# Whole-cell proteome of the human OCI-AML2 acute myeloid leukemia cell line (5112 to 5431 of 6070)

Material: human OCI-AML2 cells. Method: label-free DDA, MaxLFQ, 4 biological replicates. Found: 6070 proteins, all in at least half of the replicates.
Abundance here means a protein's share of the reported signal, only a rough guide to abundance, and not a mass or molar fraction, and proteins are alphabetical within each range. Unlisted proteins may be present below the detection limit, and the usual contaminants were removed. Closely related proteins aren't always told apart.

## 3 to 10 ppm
Abl interactor 2 (ABI2); ABI gene family member 3 (ABI3); Isobutyryl-CoA dehydrogenase, mitochondrial (ACAD8); ADP-ribosylhydrolase ARH1 (ADPRH); 1-acyl-sn-glycerol-3-phosphate acyltransferase beta (AGPAT2); Proline-rich AKT1 substrate 1 (AKT1S1); GDP-Man:Man(3)GlcNAc(2)-PP-Dol alpha-1,2-mannosyltransferase (ALG11); UDP-N-acetylglucosamine transferase subunit ALG13 (ALG13); Alpha-1,3/1,6-mannosyltransferase ALG2 (ALG2); Alpha-1,2-mannosyltransferase ALG9 (ALG9); E3 ubiquitin-protein ligase AMFR (AMFR); AP-4 complex subunit beta-1 (AP4B1); AP-5 complex subunit beta-1 (AP5B1); Cotranscriptional regulator ARB2A (ARB2A); ADP-ribosylation factor-related protein 1 (ARFRP1); Rho GTPase-activating protein 19 (ARHGAP19); Rho GTPase-activating protein 27 (ARHGAP27); AT-rich interactive domain-containing protein 3B (ARID3B); AT-rich interactive domain-containing protein 4A (ARID4A); ARL14 effector protein (ARL14EP); ADP-ribosylation factor-like protein 2 (ARL2); Cyclic AMP-dependent transcription factor ATF-6 beta (ATF6B).
Autophagy-related protein 9A (ATG9A); Phospholipid-transporting ATPase IH (ATP11A); N-acetyllactosaminide beta-1,3-N-acetylglucosaminyltransferase 2 (B3GNT2); Bcl-2 homologous antagonist/killer (BAK1); Bromodomain adjacent to zinc finger domain protein 2B (BAZ2B); B-cell CLL/lymphoma 7 protein family member A (BCL7A); Baculoviral IAP repeat-containing protein 5 (BIRC5); Bridge-like lipid transfer protein family member 2 (BLTP2); BolA-like protein 1 (BOLA1); BolA-like protein 3 (BOLA3); Breast cancer metastasis-suppressor 1 (BRMS1); Caspase recruitment domain-containing protein 19 (CARD19); Caskin-2 (CASKIN2); Centrosomal protein CCDC61 (CCDC61); G2/mitotic-specific cyclin-B2 (CCNB2); Cyclin-Y (CCNY); C-C chemokine receptor type 2 (CCR2); CD276 antigen (CD276); CDC42 small effector protein 2 (CDC42SE2); Cell division cycle-associated protein 3 (CDCA3); Centromere protein H (CENPH); Centromere protein Q (CENPQ).
Centrosomal protein of 128 kDa (CEP128); Centrosome-associated protein CEP250 (CEP250); Ceramide synthase 6 (CERS6); Coiled-coil-helix-coiled-coil-helix domain-containing protein 10, mitochondrial (CHCHD10); Serine/threonine-protein kinase Chk2 (CHEK2); Corepressor interacting with RBPJ 1 (CIR1); C-type lectin domain family 2 member B (CLEC2B); Calponin-3 (CNN3); Protein canopy homolog 4 (CNPY4); Cytochrome c oxidase assembly protein COX19 (COX19); Protein cereblon (CRBN); DNA-directed RNA polymerase III subunit RPC9 (CRCP); CREB-regulated transcription coactivator 2 (CRTC2); CWF19-like protein 2 (CWF19L2); Disabled homolog 2 (DAB2); Death-associated protein kinase 3 (DAPK3); DENN domain-containing protein 1A (DENND1A); DENN domain-containing protein 4B (DENND4B); Deubiquitinase DESI2 (DESI2); Probable ATP-dependent RNA helicase DHX35 (DHX35); Putative ATP-dependent RNA helicase DHX57 (DHX57); DmX-like protein 2 (DMXL2).
Sister chromatid cohesion protein DCC1 (DSCC1); Transcription factor E2F4 (E2F4); EH domain-containing protein 3 (EHD3); eIF-2-alpha kinase GCN2 (EIF2AK4); ER membrane protein complex subunit 10 (EMC10); Endonuclease domain-containing 1 protein (ENDOD1); EGF domain-specific O-linked N-acetylglucosamine transferase (EOGT); EPM2A-interacting protein 1 (EPM2AIP1); Endoplasmic reticulum aminopeptidase 2 (ERAP2); ETS domain-containing transcription factor ERF (ERF); N-acetyltransferase ESCO2 (ESCO2); Splicing factor ESS-2 homolog (ESS2); Protein phosphatase EYA3 (EYA3); Fas apoptotic inhibitory molecule 1 (FAIM); Serine protease FAM111A (FAM111A); Constitutive coactivator of peroxisome proliferator-activated receptor gamma (FAM120B); Protein FAM133B (FAM133B/FAM133A); F-box only protein 3 (FBXO3); F-box/WD repeat-containing protein 9 (FBXW9); F-BAR and double SH3 domains protein 2 (FCHSD2); Fermitin family homolog 1 (FERMT1); FK506-binding protein-like (FKBPL).
Fos-related antigen 2 (FOSL2); Forkhead box protein P4 (FOXP4); Alpha-(1,3)-fucosyltransferase 4 (FUT4); FAD-linked sulfhydryl oxidase ALR (GFER); Glycolipid transfer protein (GLTP); Geminin (GMNN); GMP reductase 1 (GMPR); Guanine nucleotide-binding protein G(i) subunit alpha-1 (GNAI1); Guanine nucleotide-binding protein G(I)/G(S)/G(O) subunit gamma-2 (GNG2); G patch domain-containing protein 1 (GPATCH1); Protein GPR108 (GPR108); General transcription factor IIH subunit 4 (GTF2H4); Transcription factor IIIA (GTF3A); Putative GTP-binding protein 6 (GTPBP6); Serine/threonine-protein kinase haspin (HASPIN); HAUS augmin-like complex subunit 3 (HAUS3); HAUS augmin-like complex subunit 5 (HAUS5); HAUS augmin-like complex subunit 8 (HAUS8); Polyamine deacetylase HDAC10 (HDAC10); HEAT repeat-containing protein 6 (HEATR6); Probable E3 ubiquitin-protein ligase HERC1 (HERC1); Hypoxia-inducible factor 1-alpha inhibitor (HIF1AN).
Iron-sulfur cluster co-chaperone protein HscB (HSCB); 3-keto-steroid reductase/17-beta-hydroxysteroid dehydrogenase 7 (HSD17B7); Inactive hydroxysteroid dehydrogenase-like protein 1 (HSDL1); Interferon gamma receptor 1 (IFNGR1); Chromatin-remodeling ATPase INO80 (INO80); Inositol polyphosphate 1-phosphatase (INPP1); Inositol polyphosphate-4-phosphatase type I A (INPP4A); Inositol polyphosphate 5-phosphatase K (INPP5K); Insulin receptor (INSR); Importin-13 (IPO13); Interferon regulatory factor 2 (IRF2); Iron-sulfur cluster assembly 1 homolog, mitochondrial (ISCA1); Integral membrane protein 2C (ITM2C); Protein ITPRID2 (ITPRID2); Probable JmjC domain-containing histone demethylation protein 2C (JMJD1C); 2-oxoglutarate and iron-dependent oxygenase JMJD4 (JMJD4); KAT8 regulatory NSL complex subunit 3 (KANSL3); Histone acetyltransferase KAT2A (KAT2A); Histone acetyltransferase KAT6A (KAT6A); BTB/POZ domain-containing protein KCTD5 (KCTD5); Lysine-specific demethylase 5A (KDM5A); Lysine-specific demethylase 6A (KDM6A/UTY).
Histone-lysine N-methyltransferase 2B (KMT2B); Outer kinetochore KNL1 complex subunit KNL1 (KNL1); Ragulator complex protein LAMTOR4 (LAMTOR4); Low-density lipoprotein receptor (LDLR); DNA ligase 4 (LIG4); Leucine-rich repeat-containing protein 20 (LRRC20); Macoilin (MACO1); Mucosa-associated lymphoid tissue lymphoma translocation protein 1 (MALT1); Alpha-mannosidase 2x (MAN2A2); Glycoprotein endo-alpha-1,2-mannosidase (MANEA); Mitogen-activated protein kinase kinase kinase 4 (MAP3K4); Mitogen-activated protein kinase 8 (MAPK8/MAPK10); MAPK regulated corepressor interacting protein 2 (MCRIP2); MTOR-associated protein MEAK7 (MEAK7); Mediator of RNA polymerase II transcription subunit 10 (MED10); 12S rRNA N(4)-cytidine methyltransferase METTL15 (METTL15); Myeloid leukemia factor 2 (MLF2); ER membrane protein complex subunit 5 (MMGT1); Meiotic nuclear division protein 1 homolog (MND1); Adenylyltransferase and sulfurtransferase MOCS3 (MOCS3); Myosin phosphatase Rho-interacting protein (MPRIP); Large ribosomal subunit protein bL35m (MRPL35).
Methionine-R-sulfoxide reductase B2, mitochondrial (MSRB2); Metal regulatory transcription factor 1 (MTF1); Mitochondrial fission regulator 1-like (MTFR1L); Phosphatidylinositol-3,5-bisphosphate 3-phosphatase MTMR3 (MTMR3); Matrix-remodeling-associated protein 7 (MXRA7); N-alpha-acetyltransferase 16, NatA auxiliary subunit (NAA16); Cytoplasmic protein NCK2 (NCK2); Nuclear receptor coactivator 7 (NCOA7); NADH dehydrogenase [ubiquinone] 1 alpha subcomplex subunit 11 (NDUFA11); Nectin-2 (NECTIN2); Endonuclease 8-like 3 (NEIL3); Nucleolus and neural progenitor protein (NEPRO); Nuclear transcription factor Y subunit alpha (NFYA); Non-homologous end-joining factor 1 (NHEJ1); NLR family member X1 (NLRX1); Nucleolar protein 12 (NOL12); BOS complex subunit NOMO1 (NOMO1); Protein NPAT (NPAT); NPC intracellular cholesterol transporter 1 (NPC1); Nuclear receptor subfamily 2 group C member 2 (NR2C2); GTPase NRas (NRAS); Nuclear exosome regulator NRDE2 (NRDE2).
Non-structural maintenance of chromosomes element 4 homolog A (NSMCE4A); tRNA (cytosine(72)-C(5))-methyltransferase NSUN6 (NSUN6); 8-oxo-dGDP phosphatase NUDT18 (NUDT18); Protein odr-4 homolog (ODR4); Opioid growth factor receptor-like protein 1 (OGFRL1); Serine/threonine-protein kinase PAK 4 (PAK4); Pre-B-cell leukemia transcription factor 3 (PBX3); Prenylcysteine oxidase 1-like (PCYOX1L); Phosducin-like protein (PDCL); cGMP-inhibited 3',5'-cyclic phosphodiesterase 3B (PDE3B); p53 and DNA damage-regulated protein 1 (PDRG1); Peroxisomal targeting signal 1 receptor (PEX5); 6-phosphofructo-2-kinase/fructose-2,6-bisphosphatase 4 (PFKFB4); Polyhomeotic-like protein 3 (PHC3); PHD finger protein 21A (PHF21A); PHD finger protein 23 (PHF23); Phytanoyl-CoA dioxygenase, peroxisomal (PHYH); Piezo-type mechanosensitive ion channel component 1 (PIEZO1); Plasminogen receptor (KT) (PLGRKT); Phospholipid phosphatase-related protein type 3 (PLPPR3); DNA-directed RNA polymerases I, II, and III subunit RPABC4 (POLR2K); DNA-directed RNA polymerase III subunit RPC6 (POLR3F).
Protein phosphatase 1 regulatory subunit 21 (PPP1R21); Protein phosphatase 1 regulatory subunit 3G (PPP1R3G); Serine/threonine-protein phosphatase 2A regulatory subunit B'' subunit gamma (PPP2R3C); Proline-rich protein 12 (PRR12); Exopolyphosphatase PRUNE1 (PRUNE1); Proteasome assembly chaperone 3 (PSMG3); Proteasome assembly chaperone 4 (PSMG4); Prostaglandin F2 receptor negative regulator (PTGFRN); Prostaglandin reductase 1 (PTGR1); Prostaglandin reductase 2 (PTGR2); tRNA pseudouridine(38/39) synthase (PUS3); Peroxisomal membrane protein 2 (PXMP2); Pyrroline-5-carboxylate reductase 1, mitochondrial (PYCR1); Ras-related protein Rab-13 (RAB13); Ras-related protein Rab-33A (RAB33A); Helicase ARIP4 (RAD54L2); Retinoic acid-induced protein 1 (RAI1); Ras-related protein Rap-2c (RAP2C); Probable arginine--tRNA ligase, mitochondrial (RARS2); Ras GTPase-activating protein 3 (RASA3); Ras association domain-containing protein 4 (RASSF4); Ras association domain-containing protein 5 (RASSF5).
Retinoblastoma-like protein 1 (RBL1); RNA-binding protein 45 (RBM45); RNA-binding motif protein, X-linked 2 (RBMX2); RCC1 domain-containing protein 1 (RCCD1); RING finger and CHY zinc finger domain-containing protein 1 (RCHY1); Reticulocalbin-3 (RCN3); Proto-oncogene tyrosine-protein kinase receptor Ret (RET); Antiviral innate immune response receptor RIG-I (RIGI); E3 ubiquitin-protein ligase RNF170 (RNF170); E3 ubiquitin-protein ligase RNF31 (RNF31); RING-box protein 2 (RNF7); RPA-interacting protein (RPAIN); Ribonuclease P protein subunit p21 (RPP21); Ribosomal protein S6 kinase beta-2 (RPS6KB2); Reticulon-2 (RTN2); Spindle assembly abnormal protein 6 homolog (SASS6); Syndecan-2 (SDC2); 45 kDa calcium-binding protein (SDF4); Succinate dehydrogenase [ubiquinone] cytochrome b small subunit, mitochondrial (SDHD); Protein transport protein Sec61 subunit gamma (SEC61G); Scm-like with four MBT domains protein 2 (SFMBT2); Sideroflexin-2 (SFXN2).
Suppressor of IKBKE 1 (SIKE1); Nucleotide exchange factor SIL1 (SIL1); SIN3-HDAC complex-associated factor (SINHCAF); Spindle and kinetochore-associated protein 3 (SKA3); Solute carrier family 12 member 9 (SLC12A9); Sialin (SLC17A5); Solute carrier family 25 member 32 (SLC25A32); CMP-sialic acid transporter (SLC35A1); Solute carrier family 35 member F6 (SLC35F6); Zinc transporter ZIP6 (SLC39A6); Cyclic GMP-AMP phosphodiesterase SMPDL3A (SMPDL3A); N-lysine methyltransferase SMYD2 (SMYD2); Sorting nexin-8 (SNX8); Ankyrin repeat domain-containing protein SOWAHD (SOWAHD); Sulfiredoxin-1 (SRXN1); Stromal interaction molecule 2 (STIM2); Stonin-1 (STON1); Syntaxin-17 (STX17); Transcription initiation factor TFIID subunit 12 (TAF12); Transport and Golgi organization protein 6 homolog (TANGO6); RISC-loading complex subunit TARBP2 (TARBP2); TATA box-binding protein-like 1 (TBPL1).
T-complex protein 11-like protein 1 (TCP11L1); Transcription factor EB (TFEB); Thrombomodulin (THBD); TRAF-interacting protein with FHA domain-containing protein B (TIFAB); Transmembrane protein 128 (TMEM128); Transmembrane protein 131 (TMEM131); Transmembrane protein 161A (TMEM161A); Membralin (TMEM259); Thiol S-methyltransferase TMT1A (TMT1A); Protein O-mannosyl-transferase TMTC3 (TMTC3); Tumor necrosis factor receptor superfamily member 10B (TNFRSF10B); Tumor necrosis factor receptor superfamily member 1B (TNFRSF1B); Torsin-2A (TOR2A); Three-prime repair exonuclease 1 (TREX1); E3 ubiquitin-protein ligase TRIM11 (TRIM11); Tripartite motif-containing protein 72 (TRIM72); E3 ubiquitin-protein ligase TRIM9 (TRIM9); tRNA methyltransferase 10 homolog A (TRMT10A); Tetratricopeptide repeat protein 33 (TTC33); Thioredoxin domain-containing protein 15 (TXNDC15); Non-receptor tyrosine-protein kinase TYK2 (TYK2); Ubinuclein-1 (UBN1).
Uridine-cytidine kinase-like 1 (UCKL1); Ubiquitin carboxyl-terminal hydrolase 1 (USP1); Vesicle-associated membrane protein 4 (VAMP4); Transcription cofactor vestigial-like protein 4 (VGLL4); Vacuolar ATPase assembly protein VMA12 (VMA12); Vacuolar ATPase assembly integral membrane protein VMA21 (VMA21); Vacuolar ATPase assembly protein VMA22 (VMA22); Vacuolar protein sorting-associated protein 37B (VPS37B); Syndetin (VPS50); von Willebrand factor A domain-containing protein 8 (VWA8); WD repeat and coiled-coil-containing protein (WDCP); WD repeat-containing protein 54 (WDR54); tRNA (34-2'-O)-methyltransferase regulator WDR6 (WDR6); WD repeat-containing protein 7 (WDR7); WD repeat domain-containing protein 83 (WDR83); Wee1-like protein kinase (WEE1); Xylulose kinase (XYLB); Protein YIF1B (YIF1B); Splicing factor YJU2 (YJU2); Protein yippee-like 5 (YPEL5); YY1-associated protein 1 (YY1AP1); Zinc finger CCHC domain-containing protein 9 (ZCCHC9).
Palmitoyltransferase ZDHHC3 (ZDHHC3); Zinc finger X-chromosomal protein (ZFX/ZFY); Zinc finger FYVE domain-containing protein 16 (ZFYVE16); Zinc fingers and homeoboxes protein 1 (ZHX1); Zinc finger protein with KRAB and SCAN domains 8 (ZKSCAN8); Zinc finger protein 217 (ZNF217); Zinc finger protein 292 (ZNF292); Zinc finger protein 346 (ZNF346); Zinc finger protein 48 (ZNF48); Zinc finger protein 593 (ZNF593); Zinc finger protein 644 (ZNF644); Zinc finger HIT domain-containing protein 3 (ZNHIT3).